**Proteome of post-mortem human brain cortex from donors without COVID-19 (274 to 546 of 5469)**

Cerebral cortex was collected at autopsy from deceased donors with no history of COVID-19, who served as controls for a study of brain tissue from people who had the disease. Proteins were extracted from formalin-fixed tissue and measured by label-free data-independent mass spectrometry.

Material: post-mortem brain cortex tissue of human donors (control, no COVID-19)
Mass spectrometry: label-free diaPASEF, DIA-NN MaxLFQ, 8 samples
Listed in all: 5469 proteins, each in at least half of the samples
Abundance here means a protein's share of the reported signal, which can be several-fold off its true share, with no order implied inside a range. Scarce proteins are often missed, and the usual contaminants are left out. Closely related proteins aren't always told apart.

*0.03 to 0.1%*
ACOT7, Cytosolic acyl coenzyme A thioester hydrolase
ACP1, Low molecular weight phosphotyrosine protein phosphatase
ACTR2, Actin-related protein 2
ACYP2, Acylphosphatase-2
ADD1, Alpha-adducin
ADD2, Beta-adducin
ADD3, Gamma-adducin
AHCY, Adenosylhomocysteinase
AK1, Adenylate kinase isoenzyme 1
AKR1A1, Aldo-keto reductase family 1 member A1
AKR1B1, Aldo-keto reductase family 1 member B1
ALDH6A1, Methylmalonate-semialdehyde/malonate-semialdehyde dehydrogenase [acylating], mitochondrial
ALDH7A1, Alpha-aminoadipic semialdehyde dehydrogenase
ALDH9A1, 4-trimethylaminobutyraldehyde dehydrogenase
ALMS1, Centrosome-associated protein ALMS1
AMPH, Amphiphysin
ANK2, Ankyrin-2
ANXA7, Annexin A7
AP2A1, AP-2 complex subunit alpha-1
AP2B1, AP-2 complex subunit beta
APOE, Apolipoprotein E
ARHGDIA, Rho GDP-dissociation inhibitor 1
ARL6IP5, PRA1 family protein 3
ARPC1A, Actin-related protein 2/3 complex subunit 1A
ARPC3, Actin-related protein 2/3 complex subunit 3
ARPC4, Actin-related protein 2/3 complex subunit 4
ARPC5L, Actin-related protein 2/3 complex subunit 5-like protein
ATL1, Atlastin-1
ATP2B2, Plasma membrane calcium-transporting ATPase 2
ATP2B4, Plasma membrane calcium-transporting ATPase 4
ATP5F1D, ATP synthase F(1) complex subunit delta, mitochondrial
ATP5ME, ATP synthase F(0) complex subunit e, mitochondrial
ATP5MG, ATP synthase F(0) complex subunit g, mitochondrial
ATP5PF, ATP synthase peripheral stalk subunit F6, mitochondrial
ATP6AP1, V-type proton ATPase subunit S1
ATP6V1D, V-type proton ATPase subunit D
ATP6V1F, V-type proton ATPase subunit F
ATP6V1H, V-type proton ATPase subunit H
AUH, Methylglutaconyl-CoA hydratase, mitochondrial
BDH1, D-beta-hydroxybutyrate dehydrogenase, mitochondrial
BIN1, Myc box-dependent-interacting protein 1
CA1, Carbonic anhydrase 1
CA2, Carbonic anhydrase 2
CACNA2D1, Voltage-dependent calcium channel subunit alpha-2/delta-1
CADM3, Cell adhesion molecule 3
CADM4, Cell adhesion molecule 4
CANX, Calnexin
CAP1, Adenylyl cyclase-associated protein 1
CAPN1, Calpain-1 catalytic subunit
CAPZA2, F-actin-capping protein subunit alpha-2
CCT2, T-complex protein 1 subunit beta
CCT3, T-complex protein 1 subunit gamma
CCT4, T-complex protein 1 subunit delta
CCT5, T-complex protein 1 subunit epsilon
CCT6A, T-complex protein 1 subunit zeta
CCT7, T-complex protein 1 subunit eta
CD47, Leukocyte surface antigen CD47
CD9, CD9 antigen
CDC42, Cell division control protein 42 homolog
CLTA, Clathrin light chain A
CLTB, Clathrin light chain B
CMPK1, UMP-CMP kinase
CNDP2, Cytosolic non-specific dipeptidase
CNTNAP1, Contactin-associated protein 1
COPS2, COP9 signalosome complex subunit 2
COTL1, Coactosin-like protein
COX5B, Cytochrome c oxidase subunit 5B, mitochondrial
COX6B1, Cytochrome c oxidase subunit 6B1
CPLX2, Complexin-2
CPNE6, Copine-6
CRYZ, Quinone oxidoreductase
CSTB, Cystatin-B
CTSB, Cathepsin B
CYFIP1/CYFIP2, Cytoplasmic FMR1-interacting protein 1
DBN1, Drebrin
DCLK1, Serine/threonine-protein kinase DCLK1
DCXR, L-xylulose reductase
DDT, D-dopachrome decarboxylase
DLD, Dihydrolipoyl dehydrogenase, mitochondrial
DLG4, Disks large homolog 4
DMTN, Dematin
DNAJC5, DnaJ homolog subfamily C member 5
DPP6, A-type potassium channel modulatory protein DPP6
DPYSL5, Dihydropyrimidinase-related protein 5
DSTN, Destrin
ECH1, Delta(3,5)-Delta(2,4)-dienoyl-CoA isomerase, mitochondrial
ECHS1, Enoyl-CoA hydratase, mitochondrial
EEF1A1/EEF1A1P5, Elongation factor 1-alpha 1
EEF2, Elongation factor 2
EFHD2, EF-hand domain-containing protein D2
EIF5A, Eukaryotic translation initiation factor 5A-1
ENO3, Beta-enolase
ENPP6, Glycerophosphocholine cholinephosphodiesterase ENPP6
EPB41L1, Band 4.1-like protein 1
EPHX1, Epoxide hydrolase 1
ETFB, Electron transfer flavoprotein subunit beta
FARSB, Phenylalanine--tRNA ligase beta subunit
FBXO2, F-box only protein 2
FGB, Fibrinogen beta chain
FLOT1, Flotillin-1
GANAB, Neutral alpha-glucosidase AB
GDI2, Rab GDP dissociation inhibitor beta
GLO1, Lactoylglutathione lyase
GLS, Glutaminase kidney isoform, mitochondrial
GLTP, Glycolipid transfer protein
GMFB, Glia maturation factor beta
GNA14/GNA11/GNAQ, Guanine nucleotide-binding protein subunit alpha-14
GNG12, Guanine nucleotide-binding protein G(I)/G(S)/G(O) subunit gamma-12
GNG3, Guanine nucleotide-binding protein G(I)/G(S)/G(O) subunit gamma-3
GPD1L, Glycerol-3-phosphate dehydrogenase 1-like protein
GPD2, Glycerol-3-phosphate dehydrogenase, mitochondrial
GSS, Glutathione synthetase
GSTO1, Glutathione S-transferase omega-1
H2AC4/H2AC20/H2AC18/…, Histone H2A type 1-B/E
H2AZ1/H2AZ2, Histone H2A.Z
H2BC21/H2BC20P/H2BC19P/…, Histone H2B type 2-E
HADHA, Trifunctional enzyme subunit alpha, mitochondrial
HADHB, Trifunctional enzyme subunit beta, mitochondrial
HMGB1, High mobility group protein B1
HNRNPA1, Heterogeneous nuclear ribonucleoprotein A1
HNRNPK, Heterogeneous nuclear ribonucleoprotein K
HNRNPU, Heterogeneous nuclear ribonucleoprotein U
HP, Haptoglobin
HSD17B10, 3-hydroxyacyl-CoA dehydrogenase type-2
HSP90B1, Endoplasmin
HSPA12A, Heat shock 70 kDa protein 12A
HSPA2, Heat shock-related 70 kDa protein 2
HSPA5, Endoplasmic reticulum chaperone BiP
HSPA9, Stress-70 protein, mitochondrial
HSPB1, Heat shock protein beta-1
ICAM5, Intercellular adhesion molecule 5
IDH3B, Isocitrate dehydrogenase [NAD] subunit beta, mitochondrial
IDH3G, Isocitrate dehydrogenase [NAD] subunit gamma, mitochondrial
IGSF21, Immunoglobulin superfamily member 21
IMMT, MICOS complex subunit MIC60
JAKMIP3, Janus kinase and microtubule-interacting protein 3
KBTBD11, Kelch repeat and BTB domain-containing protein 11
LAP3, Cytosol aminopeptidase
LRP1, Prolow-density lipoprotein receptor-related protein 1
LSAMP, Limbic system-associated membrane protein
LYNX1, Ly-6/neurotoxin-like protein 1
MAP1A, Microtubule-associated protein 1A
MAPK3, Mitogen-activated protein kinase 3
MAPT, Microtubule-associated protein tau
MARCKS, Myristoylated alanine-rich C-kinase substrate
MINDY3, Ubiquitin carboxyl-terminal hydrolase MINDY-3
MYADM, Myeloid-associated differentiation marker
MYL9, Myosin regulatory light polypeptide 9
MYO5A, Unconventional myosin-Va
NDRG2, Protein NDRG2
NDRG4, Protein NDRG4
NDUFA2, NADH dehydrogenase [ubiquinone] 1 alpha subcomplex subunit 2
NDUFA9, NADH dehydrogenase [ubiquinone] 1 alpha subcomplex subunit 9, mitochondrial
NDUFB10, NADH dehydrogenase [ubiquinone] 1 beta subcomplex subunit 10
NDUFB4, NADH dehydrogenase [ubiquinone] 1 beta subcomplex subunit 4
NDUFS3, NADH dehydrogenase [ubiquinone] iron-sulfur protein 3, mitochondrial
NDUFS5, NADH dehydrogenase [ubiquinone] iron-sulfur protein 5
NDUFS8, NADH dehydrogenase [ubiquinone] iron-sulfur protein 8, mitochondrial
NDUFV1, NADH dehydrogenase [ubiquinone] flavoprotein 1, mitochondrial
NECTIN1, Nectin-1
NEGR1, Neuronal growth regulator 1
NIPSNAP1, Protein NipSnap homolog 1
NIPSNAP2, Protein NipSnap homolog 2
NPEPPS, Puromycin-sensitive aminopeptidase
NPTX1, Neuronal pentraxin-1
NRAS/HRAS/KRAS, GTPase NRas
PA2G4, Proliferation-associated protein 2G4
PADI2, Protein-arginine deiminase type-2
PAFAH1B2, Platelet-activating factor acetylhydrolase IB subunit alpha2
PAFAH1B3, Platelet-activating factor acetylhydrolase IB subunit alpha1
PDHB, Pyruvate dehydrogenase E1 component subunit beta, mitochondrial
PDIA3, Protein disulfide-isomerase A3
PDXP, Chronophin
PFKM, ATP-dependent 6-phosphofructokinase, muscle type
PFKP, ATP-dependent 6-phosphofructokinase, platelet type
PFN1, Profilin-1
PGD, 6-phosphogluconate dehydrogenase, decarboxylating
PGM1, Phosphoglucomutase-1
PGM2L1, Glucose 1,6-bisphosphate synthase
PHB1, Prohibitin 1
PHB2, Prohibitin-2
PHYHIP, Phytanoyl-CoA hydroxylase-interacting protein
PITHD1, PITH domain-containing protein 1
PLEC, Plectin
PNPO, Pyridoxine-5'-phosphate oxidase
PPIB, Peptidyl-prolyl cis-trans isomerase B
PPP1CC/PPP1CA/PPP1CB, Serine/threonine-protein phosphatase PP1-gamma catalytic subunit
PPP1R7, Protein phosphatase 1 regulatory subunit 7
PPP2CB/PPP2CA, Serine/threonine-protein phosphatase 2A catalytic subunit beta isoform
PPP2R1A, Serine/threonine-protein phosphatase 2A 65 kDa regulatory subunit A alpha isoform
PRAF2, PRA1 family protein 2
PREP, Prolyl endopeptidase
PRKACA/PRKACB, cAMP-dependent protein kinase catalytic subunit alpha
PRKAR2B, cAMP-dependent protein kinase type II-beta regulatory subunit
PRKCG, Protein kinase C gamma type
PRR36, Proline-rich protein 36
PRRT2, Proline-rich transmembrane protein 2
PSAT1, Phosphoserine aminotransferase
PSMA4, Proteasome subunit alpha type-4
PSMB1, Proteasome subunit beta type-1
PSMB2, Proteasome subunit beta type-2
PSMD13, 26S proteasome non-ATPase regulatory subunit 13
PTGES3, Prostaglandin E synthase 3
PTPRZ1, Receptor-type tyrosine-protein phosphatase zeta
PYGM, Glycogen phosphorylase, muscle form
RAB1A/RAB1B, Ras-related protein Rab-1A
RAB2A, Ras-related protein Rab-2A
RAB3A, Ras-related protein Rab-3A
RAB7A, Ras-related protein Rab-7a
RAN, GTP-binding nuclear protein Ran
RAP1B/RAP1A, Ras-related protein Rap-1b
RPS15A, Small ribosomal subunit protein uS8
RPS18, Small ribosomal subunit protein uS13
RPS20, Small ribosomal subunit protein uS10
RPS4X, Small ribosomal subunit protein eS4, X isoform
RPS9, Small ribosomal subunit protein uS4
RPSA, Small ribosomal subunit protein uS2
RTN1, Reticulon-1
RUFY3, Protein RUFY3
SAMM50, Sorting and assembly machinery component 50 homolog
SCCPDH, Saccharopine dehydrogenase-like oxidoreductase
SELENBP1, Methanethiol oxidase
SEPTIN11, Septin-11
SEPTIN3, Neuronal-specific septin-3
SEPTIN9, Septin-9
SERPINA1, Alpha-1-antitrypsin
SERPINA3, Alpha-1-antichymotrypsin
SFXN1, Sideroflexin-1
SFXN3, Sideroflexin-3
SH3BGRL, Adapter SH3BGRL
SH3BGRL3, SH3 domain-binding glutamic acid-rich-like protein 3
SH3GL2, Endophilin-A1
SH3GLB2, Endophilin-B2
SIRPA, Tyrosine-protein phosphatase non-receptor type substrate 1
SIRPB1/SIRPA, Signal-regulatory protein beta-1
SLC12A5, Solute carrier family 12 member 5
SLC25A12, Electrogenic aspartate/glutamate antiporter SLC25A12, mitochondrial
SLC8A2, Sodium/calcium exchanger 2
SNAP91, Clathrin coat assembly protein AP180
SNCB, Beta-synuclein
SSBP1, Single-stranded DNA-binding protein, mitochondrial
STIP1, Stress-induced-phosphoprotein 1
STK24, Serine/threonine-protein kinase 24
SV2B, Synaptic vesicle glycoprotein 2B
SYNGR1, Synaptogyrin-1
SYNGR3, Synaptogyrin-3
SYNJ1, Synaptojanin-1
SYT1, Synaptotagmin-1
TALDO1, Transaldolase
TCP1, T-complex protein 1 subunit alpha
TJP2, Tight junction protein 2
TMEM163, Transmembrane protein 163
TOM1L2, TOM1-like protein 2
TPM1, Tropomyosin alpha-1 chain
TRAPPC3, Trafficking protein particle complex subunit 3
TUBA8, Tubulin alpha-8 chain
TUBB4B/TUBB2A/TUBB2B, Tubulin beta-4B chain
TUBB6, Tubulin beta-6 chain
TUFM, Elongation factor Tu, mitochondrial
TXN, Thioredoxin
TXNL1, Thioredoxin-like protein 1
UBA1, Ubiquitin-like modifier-activating enzyme 1
UBE2V1/UBE2V2, Ubiquitin-conjugating enzyme E2 variant 1
UQCRB, Cytochrome b-c1 complex subunit 7
UQCRFS1, Cytochrome b-c1 complex subunit Rieske, mitochondrial
UQCRH, Cytochrome b-c1 complex subunit 6, mitochondrial
UVRAG, UV radiation resistance-associated gene protein
VAPA, Vesicle-associated membrane protein-associated protein A
VDAC3, Non-selective voltage-gated ion channel VDAC3
VIM, Vimentin
VPS35, Vacuolar protein sorting-associated protein 35
WDR1, WD repeat-containing protein 1
XPNPEP1, Xaa-Pro aminopeptidase 1